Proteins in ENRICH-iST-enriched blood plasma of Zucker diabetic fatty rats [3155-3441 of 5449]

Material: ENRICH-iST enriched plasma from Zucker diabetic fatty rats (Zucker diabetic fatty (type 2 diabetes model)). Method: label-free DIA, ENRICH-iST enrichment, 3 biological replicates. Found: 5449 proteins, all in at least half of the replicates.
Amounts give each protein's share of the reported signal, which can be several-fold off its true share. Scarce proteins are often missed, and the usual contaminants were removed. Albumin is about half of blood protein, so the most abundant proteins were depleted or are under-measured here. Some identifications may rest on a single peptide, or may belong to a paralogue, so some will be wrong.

Cdh2 (Cadherin-2): 8.8 ppm; Gga1 (Golgi associated, gamma adaptin ear containing, ARF binding protein 1): 8.8 ppm; Epn1 (Epsin-1): 8.8 ppm; Tapt1 (Transmembrane anterior posterior transformation 1): 8.8 ppm; Tmem168 (Transmembrane protein 168): 8.8 ppm; Pccb (Propionyl-CoA carboxylase beta chain, mitochondrial): 8.8 ppm; Gpcpd1 (Glycerophosphocholine phosphodiesterase GPCPD1): 8.8 ppm; Hectd1 (E3 ubiquitin-protein ligase): 8.8 ppm; Ahcyl1 (S-adenosylhomocysteine hydrolase-like protein 1): 8.8 ppm; Rab28 (Ras-related protein Rab-28): 8.8 ppm; Igtp (Interferon gamma induced GTPase): 8.8 ppm; Dtx3l (E3 ubiquitin-protein ligase): 8.8 ppm; Dnase1l1 (Deoxyribonuclease-1-like 1): 8.8 ppm; Rmdn1 (Regulator of microtubule dynamics protein 1): 8.8 ppm; Uqcc1 (Ubiquinol-cytochrome c reductase complex assembly factor 1): 8.8 ppm; Psmb5 (Proteasome subunit beta type-5): 8.7 ppm; Cops3 (COP9 signalosome complex subunit 3): 8.7 ppm; Ube3c (HECT-type E3 ubiquitin transferase): 8.7 ppm.
Strn4 (Striatin 4): 8.7 ppm; Shank3 (SH3 and multiple ankyrin repeat domains protein 3): 8.7 ppm; Far1 (Fatty acyl-CoA reductase 1): 8.7 ppm; Gclc (Glutamate--cysteine ligase catalytic subunit): 8.7 ppm; Mtx1 (Metaxin 1): 8.7 ppm; Tab1 (TGF-beta activated kinase 1/MAP3K7 binding protein 1): 8.7 ppm; Ralbp1 (RalA-binding protein 1): 8.7 ppm; Sash3 (SAM and SH3 domain containing 3): 8.7 ppm; Gart (Trifunctional purine biosynthetic protein adenosine-3): 8.7 ppm; Spg21 (Maspardin): 8.7 ppm; Nin (Ninein): 8.7 ppm; Marchf8 (Membrane associated ring-CH-type finger 8): 8.7 ppm; Pi16 (Peptidase inhibitor 16): 8.7 ppm; Tmem219 (Transmembrane protein 219): 8.7 ppm; Gnl1 (Guanine nucleotide-binding protein-like 1): 8.7 ppm; Pcm1 (Pericentriolar material 1): 8.6 ppm; Ciao3 (Cytosolic iron-sulfur assembly component 3): 8.6 ppm; Ankrd28 (Ankyrin repeat domain 28): 8.6 ppm.
Ppp6r2 (Protein phosphatase 6, regulatory subunit 2): 8.6 ppm; Ascc1 (Activating signal cointegrator 1 complex subunit 1): 8.6 ppm; Agl (Glycogen debranching enzyme): 8.6 ppm; Ndufaf4 (NADH dehydrogenase [ubiquinone] 1 alpha subcomplex assembly factor 4): 8.6 ppm; Csnk1a1 (Casein kinase I isoform alpha): 8.5 ppm; Mon2 (Protein MON2 homolog): 8.5 ppm; Tor1a (Torsin-1A): 8.5 ppm; Osbpl11 (Oxysterol-binding protein): 8.5 ppm; Cnot3 (CCR4-NOT transcription complex, subunit 3): 8.5 ppm; Heatr5a (HEAT repeat containing 5A): 8.5 ppm; Hax1 (HCLS1-associated protein X-1): 8.5 ppm; Cog7 (Conserved oligomeric Golgi complex subunit 7): 8.5 ppm; Chgb (Secretogranin-1): 8.5 ppm; Trim47 (Tripartite motif-containing 47): 8.5 ppm; Selenot (Thioredoxin reductase-like selenoprotein T): 8.5 ppm; Klk14 (Kallikrein m): 8.5 ppm; ENSRNOG00000068221 (Ig-like domain-containing protein): 8.5 ppm; Rpl38 (Large ribosomal subunit protein eL38): 8.5 ppm.
Lpin2 (phosphatidate phosphatase): 8.5 ppm; Ptpre (Receptor-type tyrosine-protein phosphatase epsilon): 8.5 ppm; Myo18a (Unconventional myosin-XVIIIa): 8.4 ppm; Qpctl (glutaminyl-peptide cyclotransferase): 8.4 ppm; Ceacam4 (CEA cell adhesion molecule 4): 8.4 ppm; Mrps2 (Mitochondrial ribosomal protein S2): 8.4 ppm; Rplp0 (Large ribosomal subunit protein uL10): 8.4 ppm; Capg (Macrophage-capping protein): 8.4 ppm; Bicd2 (BICD cargo adaptor 2): 8.4 ppm; Man2c1 (Alpha-mannosidase 2C1): 8.4 ppm; Cd2ap (CD2-associated protein): 8.4 ppm; Nubpl (Nucleotide binding protein-like): 8.4 ppm; Rpl10a (Large ribosomal subunit protein uL1): 8.4 ppm; Adh5 (Alcohol dehydrogenase class-3): 8.4 ppm; Slc25a46 (Mitochondrial outer membrane protein SLC25A46): 8.4 ppm; Trdmt1 (tRNA (cytosine(38)-C(5))-methyltransferase): 8.4 ppm; Evi2a (Ecotropic viral integration site 2A): 8.4 ppm; Morc4 (Microrchidia 4): 8.4 ppm.
Gdap2 (Ganglioside-induced differentiation-associated-protein 2): 8.4 ppm; Nudcd2 (NudC domain-containing protein 2): 8.3 ppm; Tars2 (Threonine--tRNA ligase, mitochondrial): 8.3 ppm; Ppp2r5a (Serine/threonine-protein phosphatase 2A 56 kDa regulatory subunit): 8.3 ppm; Tmem223 (Transmembrane protein 223): 8.3 ppm; Hmcn2 (Hemicentin 2): 8.3 ppm; C19h1orf198 (Similar to RIKEN cDNA 2310022B05): 8.3 ppm; Sh3bgrl (SH3 domain binding glutamate-rich protein like): 8.3 ppm; Thsd7b (Thrombospondin type 1 domain containing 7B): 8.3 ppm; ENSRNOG00000069249 (Ig-like domain-containing protein): 8.3 ppm; Phactr4 (Phosphatase and actin regulator 4): 8.3 ppm; Ptgr2 (Prostaglandin reductase 2): 8.3 ppm; Stx17 (Syntaxin-17): 8.3 ppm; ENSRNOG00000069250 (Ig-like domain-containing protein): 8.3 ppm; Pgap4 (GPI-N-acetylgalactosamine transferase PGAP4): 8.3 ppm; Agpat1 (1-acyl-sn-glycerol-3-phosphate acyltransferase): 8.3 ppm; Tmem127 (Transmembrane protein 127): 8.3 ppm; Trip13 (Pachytene checkpoint protein 2 homolog): 8.3 ppm.
Pc (Pyruvate carboxylase, mitochondrial): 8.3 ppm; Litaf (Lipopolysaccharide-induced tumor necrosis factor-alpha factor homolog): 8.3 ppm; Fam98c (Family with sequence similarity 98, member C): 8.3 ppm; Tbce (Tubulin-specific chaperone E): 8.3 ppm; Pik3cb (Phosphatidylinositol 4,5-bisphosphate 3-kinase catalytic subunit beta isoform): 8.2 ppm; Chst1 (Carbohydrate sulfotransferase 1): 8.2 ppm; Rpl31 (Large ribosomal subunit protein eL31): 8.2 ppm; Fry (FRY microtubule binding protein): 8.2 ppm; Arl2 (ADP-ribosylation factor-like protein 2): 8.2 ppm; Scarf1 (Scavenger receptor class F, member 1): 8.2 ppm; Fam114a2 (Family with sequence similarity 114, member A2): 8.2 ppm; Casp8 (Caspase-8): 8.2 ppm; Hnrnph1 (Heterogeneous nuclear ribonucleoprotein H): 8.2 ppm; Trpv1 (Transient receptor potential cation channel subfamily V member 1): 8.2 ppm; Selenoo (Selenoprotein O): 8.2 ppm; Edem3 (alpha-1,2-Mannosidase): 8.2 ppm; Ado (2-aminoethanethiol dioxygenase): 8.1 ppm; Celf1 (CUGBP Elav-like family member 1): 8.1 ppm.
Hnrnpl (Heterogeneous nuclear ribonucleoprotein L): 8.1 ppm; Sparcl1 (SPARC-like protein 1): 8.1 ppm; Fbxo7 (F-box only protein 7): 8.1 ppm; Arl1 (ADP-ribosylation factor-like protein 1): 8.1 ppm; Osbpl8 (Oxysterol-binding protein): 8.1 ppm; Bltp3b (UHRF1 binding protein 1-like): 8.1 ppm; Upf3b (UPF3B, regulator of nonsense mediated mRNA decay): 8.1 ppm; Abhd17b (Alpha/beta hydrolase domain-containing protein 17B): 8.1 ppm; Nrbp1 (Nuclear receptor binding protein 1): 8.1 ppm; Wdr91 (WD repeat-containing protein 91): 8.1 ppm; Pdzd2 (PDZ domain-containing protein 2): 8.1 ppm; Derl2 (Derlin): 8.1 ppm; Exoc5 (Exocyst complex component 5): 8.1 ppm; Hspa13 (Heat shock 70 kDa protein 13): 8 ppm; Serpine1 (Plasminogen activator inhibitor 1): 8 ppm; Mapk8 (Mitogen-activated protein kinase 8): 8 ppm; Psapl1 (Proactivator polypeptide-like 1): 8 ppm; Mgp (Matrix Gla protein): 8 ppm.
Lman2l (Lectin, mannose-binding 2-like): 8 ppm; Kcnab2 (Voltage-gated potassium channel subunit beta-2): 8 ppm; Strap (Serine-threonine kinase receptor-associated protein): 8 ppm; Vkorc1l1 (Vitamin K epoxide reductase complex subunit 1-like protein 1): 8 ppm; Ripk3 (Receptor-interacting serine/threonine-protein kinase 3): 8 ppm; Pbxip1 (Pre-B-cell leukemia transcription factor-interacting protein 1): 8 ppm; Lrrn4 (Leucine rich repeat neuronal 4): 8 ppm; Reln (Reelin): 8 ppm; Usp16 (Ubiquitin carboxyl-terminal hydrolase 16): 8 ppm; Iqsec1 (IQ motif and SEC7 domain-containing protein 1): 8 ppm; Idi1 (Isopentenyl-diphosphate Delta-isomerase 1): 8 ppm; Chrd (Chordin): 8 ppm; Brcc3 (Lys-63-specific deubiquitinase BRCC36): 8 ppm; Apobr (Apolipoprotein B receptor): 8 ppm; Arfrp1 (ADP-ribosylation factor-related protein 1): 8 ppm; Cnih4 (Cornichon family AMPA receptor auxiliary protein 4): 8 ppm; Lcmt1 (Leucine carboxyl methyltransferase 1): 8 ppm; Atad1 (Outer mitochondrial transmembrane helix translocase): 7.9 ppm.
Dnajc1 (DnaJ heat shock protein family (Hsp40) member C1): 7.9 ppm; Atxn2 (Ataxin 2): 7.9 ppm; Csap1 (Common salivary protein 1): 7.9 ppm; Serpina3c (Serine (or cysteine) proteinase inhibitor, clade A, member 3C): 7.9 ppm; Snx11 (Sorting nexin 11): 7.9 ppm; Rps23 (Small ribosomal subunit protein uS12): 7.9 ppm; Tnpo1 (Transportin 1): 7.9 ppm; Ccl5 (C-C motif chemokine 5): 7.9 ppm; Glrx5 (Glutaredoxin 5): 7.9 ppm; Pcsk6 (Proprotein convertase subtilisin/kexin type 6): 7.9 ppm; Mtrr (Methionine synthase reductase): 7.9 ppm; St3gal5 (Lactosylceramide alpha-2,3-sialyltransferase): 7.9 ppm; Mtmr3 (Phosphatidylinositol-3,5-bisphosphate 3-phosphatase MTMR3): 7.9 ppm; Exoc3 (Exocyst complex component 3): 7.9 ppm; Txndc12 (Thioredoxin domain-containing protein 12): 7.9 ppm; Nmes1 (Normal mucosa of esophagus-specific gene 1 protein): 7.9 ppm; RGD1309350 (5-hydroxyisourate hydrolase): 7.8 ppm; Lamb1 (Laminin subunit beta 1): 7.8 ppm.
Cd164 (Sialomucin core protein 24): 7.8 ppm; Sumo2 (Small ubiquitin-related modifier 2): 7.8 ppm; Gal (Galanin peptides): 7.8 ppm; Tmem167a (Protein kish): 7.8 ppm; Def6 (DEF6 guanine nucleotide exchange factor): 7.8 ppm; Osbp (Oxysterol-binding protein): 7.8 ppm; LOC120102902 (Protein PRRC2C-like): 7.8 ppm; Rmdn2 (Regulator of microtubule dynamics protein 2): 7.8 ppm; Pebp1 (Phosphatidylethanolamine-binding protein 1): 7.8 ppm; Mrps23 (Mitochondrial ribosomal protein S23): 7.8 ppm; Mical3 (F-actin monooxygenase): 7.8 ppm; Rtn4ip1 (Reticulon 4 interacting protein 1): 7.8 ppm; B4gat1 (Beta-1,4-glucuronyltransferase 1): 7.8 ppm; Cav1 (Caveolin-1): 7.7 ppm; Jagn1 (Protein jagunal homolog 1): 7.7 ppm; Pbdc1 (Polysaccharide biosynthesis domain containing 1): 7.7 ppm; Bcl10 (B-cell lymphoma/leukemia 10): 7.7 ppm; Cflar (CASP8 and FADD-like apoptosis regulator): 7.7 ppm.
Psd3 (Pleckstrin and Sec7 domain containing 3): 7.7 ppm; Stk25 (Serine/threonine kinase 25): 7.7 ppm; Pkn1 (Serine/threonine-protein kinase N1): 7.7 ppm; Maip1 (m-AAA protease-interacting protein 1, mitochondrial): 7.7 ppm; Cps1 (Carbamoyl-phosphate synthase [ammonia], mitochondrial): 7.7 ppm; Fcgbp (Fc fragment of IgG binding protein): 7.7 ppm; Rpl30 (Large ribosomal subunit protein eL30): 7.7 ppm; Ddx5 (Probable ATP-dependent RNA helicase DDX5): 7.7 ppm; Rpl36a (Large ribosomal subunit protein eL42): 7.6 ppm; Mt-nd4 (NADH-ubiquinone oxidoreductase chain 4): 7.6 ppm; Ccdc22 (Coiled-coil domain-containing protein 22): 7.6 ppm; Glod5 (Glyoxalase domain containing 5): 7.6 ppm; Ccdc93 (Coiled-coil domain-containing protein 93): 7.6 ppm; Gigyf2 (GRB10 interacting GYF protein 2): 7.6 ppm; Eif2b2 (Translation initiation factor eIF2B subunit beta): 7.6 ppm; Pkn2 (Serine/threonine-protein kinase N2): 7.6 ppm; Acsf3 (Acyl-CoA synthetase family member 3): 7.6 ppm; Naxd (ATP-dependent (S)-NAD(P)H-hydrate dehydratase): 7.6 ppm.
Dapk1 (non-specific serine/threonine protein kinase): 7.6 ppm; Ubxn2a (UBX domain-containing protein 2A): 7.6 ppm; Shc1 (SHC-transforming protein 1): 7.6 ppm; Rpa3 (Replication protein A3): 7.6 ppm; Pigx (GPI alpha-1,4-mannosyltransferase I, stabilizing subunit): 7.6 ppm; Prkag1 (5'-AMP-activated protein kinase subunit gamma-1): 7.6 ppm; Hagh (Hydroxyacylglutathione hydrolase, mitochondrial): 7.6 ppm; Eif4enif1 (Eukaryotic translation initiation factor 4E nuclear import factor 1): 7.6 ppm; Apeh (Acylamino-acid-releasing enzyme): 7.6 ppm; Bpgm (Phosphoglycerate mutase): 7.5 ppm; Ulk3 (Serine/threonine-protein kinase ULK3): 7.5 ppm; Ngly1 (Peptide-N(4)-(N-acetyl-beta-glucosaminyl)asparagine amidase): 7.5 ppm; Mpo (Myeloperoxidase): 7.5 ppm; Lclat1 (Lysocardiolipin acyltransferase 1): 7.5 ppm; B3galt6 (Hexosyltransferase): 7.5 ppm; Mospd2 (Motile sperm domain containing 2): 7.5 ppm; Lrba (LPS responsive beige-like anchor protein): 7.5 ppm; Tbl2 (Transducin (beta)-like 2): 7.5 ppm.
Iah1 (Isoamyl acetate-hydrolyzing esterase 1 homolog): 7.5 ppm; Slc36a1 (Proton-coupled amino acid transporter 1): 7.5 ppm; Focad (Focadhesin): 7.5 ppm; Acsl4 (Long-chain-fatty-acid--CoA ligase 4): 7.5 ppm; Ltbp4 (Latent transforming growth factor beta binding protein 4): 7.5 ppm; Memo1 (Protein MEMO1): 7.5 ppm; Pik3r4 (Phosphoinositide 3-kinase regulatory subunit 4): 7.5 ppm; Polr1c (DNA-directed RNA polymerases I and III subunit RPAC1): 7.5 ppm; Abcg2 (Broad substrate specificity ATP-binding cassette transporter ABCG2): 7.5 ppm; Crip2 (Cysteine-rich protein 2): 7.5 ppm; Fundc2 (FUN14 domain containing 2): 7.5 ppm; Niban1 (Protein Niban 1): 7.4 ppm; Thbs3 (Thrombospondin 3): 7.4 ppm; Snx29 (Sorting nexin 29): 7.4 ppm; Vipr2 (Vasoactive intestinal polypeptide receptor 2): 7.4 ppm; Vmp1 (Vacuole membrane protein 1): 7.4 ppm; Rab9b (RAB9B, member RAS oncogene family): 7.4 ppm; Cab39l (Calcium binding protein 39-like): 7.4 ppm.
Ptpn9 (Tyrosine-protein phosphatase non-receptor type 9): 7.4 ppm; Mtmr1 (Phosphatidylinositol-3,5-bisphosphate 3-phosphatase): 7.4 ppm; Aldh8a1 (Aldehyde dehydrogenase 8 family, member A1): 7.4 ppm; Dnajc10 (DnaJ homolog subfamily C member 10): 7.4 ppm; Limd2 (LIM domain-containing protein 2): 7.4 ppm; Lactb2 (Endoribonuclease LACTB2): 7.3 ppm; Hmgcs1 (Hydroxymethylglutaryl-CoA synthase, cytoplasmic): 7.3 ppm; Wfikkn2 (WAP, follistatin/kazal, immunoglobulin, kunitz and netrin domain containing 2): 7.3 ppm; Sema6d (Semaphorin 6D): 7.3 ppm; Antxr1 (Anthrax toxin receptor 1): 7.3 ppm; Emb (Embigin): 7.3 ppm; Syvn1 (Synoviolin 1): 7.3 ppm; Spp1 (Osteopontin): 7.3 ppm; Mcee (Methylmalonyl CoA epimerase): 7.3 ppm; Eif4g3 (Eukaryotic translation initiation factor 4 gamma, 3): 7.3 ppm; Ciao1 (Probable cytosolic iron-sulfur protein assembly protein CIAO1): 7.3 ppm; Il2rg (Ab2-183): 7.3 ppm; Eif1ad (Probable RNA-binding protein EIF1AD): 7.3 ppm.
Akr1d1 (Aldo-keto reductase family 1 member D1): 7.3 ppm; Pitpnc1 (Phosphatidylinositol transfer protein, cytoplasmic 1): 7.3 ppm; Srcin1 (SRC kinase signaling inhibitor 1): 7.3 ppm; Nrcam (Neuronal cell adhesion molecule): 7.3 ppm; Qki (KH domain-containing RNA-binding protein QKI): 7.3 ppm; Tmem63a (Transmembrane protein 63a): 7.2 ppm; Itpk1 (Inositol-tetrakisphosphate 1-kinase): 7.2 ppm; Eif2s3 (Eukaryotic translation initiation factor 2 subunit 3, X-linked): 7.2 ppm; Ccl9 (Ccl9-like protein): 7.2 ppm; Fam117b (Family with sequence similarity 117, member B): 7.2 ppm; Msra (Mitochondrial peptide methionine sulfoxide reductase): 7.2 ppm; Jph1 (Junctophilin): 7.2 ppm; Atg16l1 (Autophagy related 16-like 1): 7.2 ppm; Rspry1 (Ring finger and SPRY domain containing 1): 7.2 ppm; Actr10 (Actin related protein 10): 7.2 ppm; Adamts5 (ADAM metallopeptidase with thrombospondin type 1 motif, 5): 7.2 ppm; Cpox (Oxygen-dependent coproporphyrinogen-III oxidase, mitochondrial): 7.2 ppm; Hnrnpa1 (Heterogeneous nuclear ribonucleoprotein A1): 7.2 ppm.
Rbmxrtl/Rbmx (RNA-binding motif protein, X chromosome retrogene-like): 7.2 ppm; Rnf126 (RING-type E3 ubiquitin transferase): 7.2 ppm; Cemip2 (hyaluronoglucosaminidase): 7.2 ppm; Lilrb3l (Leukocyte immunoglobulin-like receptor subfamily B member 3-like): 7.2 ppm; Sigirr (Single Ig IL-1-related receptor): 7.2 ppm; Hcfc1 (Host cell factor 1): 7.2 ppm; Tsc2 (Tuberin): 7.1 ppm; Wnk4 (Serine/threonine-protein kinase WNK4): 7.1 ppm; Abi2 (Abl-interactor 2): 7.1 ppm; Np4 (Defensin alpha 4): 7.1 ppm; Ccdc85a (Coiled-coil domain containing 85A): 7.1 ppm; Serinc5 (Serine incorporator 5): 7.1 ppm; Itpa (Inosine triphosphate pyrophosphatase): 7.1 ppm; Rbck1 (RanBP-type and C3HC4-type zinc finger-containing protein 1): 7.1 ppm; Trim25 (Tripartite motif-containing 25): 7.1 ppm; Sec23ip (SEC23 interacting protein): 7.1 ppm; Acat2 (Acetyl-CoA acetyltransferase, cytosolic): 7.1 ppm.